**PDX1 Dihydrolipoamide dehydrogenase-binding protein of pyruvate dehydrogenase complex, Candida albicans**

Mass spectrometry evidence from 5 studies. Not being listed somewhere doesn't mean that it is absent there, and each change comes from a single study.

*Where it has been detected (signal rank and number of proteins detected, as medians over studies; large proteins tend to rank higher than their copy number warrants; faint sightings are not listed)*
- cultured cells  no. 700 of 3600 (3 studies, 370 to 720)
- bone marrow-derived macrophages (Mus musculus with Candida albicans)  no. 1900 of 9300 (1 study)

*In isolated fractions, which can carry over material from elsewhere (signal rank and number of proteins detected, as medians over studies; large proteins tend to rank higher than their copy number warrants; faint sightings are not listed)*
- cultured cells, mitochondria  no. 170 of 2000 (1 study)

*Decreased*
- Spider medium vs YNB minimal medium [Candida albicans SC5314 cells]: 3.3× (n=4)